# Fat2 (Protocadherin Fat 2), Rattus norvegicus [O88277]

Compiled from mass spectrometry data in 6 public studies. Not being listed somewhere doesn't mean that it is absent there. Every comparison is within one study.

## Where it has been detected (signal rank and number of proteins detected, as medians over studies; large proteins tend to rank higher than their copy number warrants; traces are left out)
cerebrospinal fluid; #420 of 990 (1 study)
cerebellum molecular layer; #1300 of 5100 (1 study)
brain; #1900 of 3900 (3 studies, 1800 to 4600)
cerebellar white matter; #2600 of 4900 (1 study)

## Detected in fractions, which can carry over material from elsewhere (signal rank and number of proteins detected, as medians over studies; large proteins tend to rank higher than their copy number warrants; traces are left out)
kidney, mitochondria; #160 of 810 (1 study)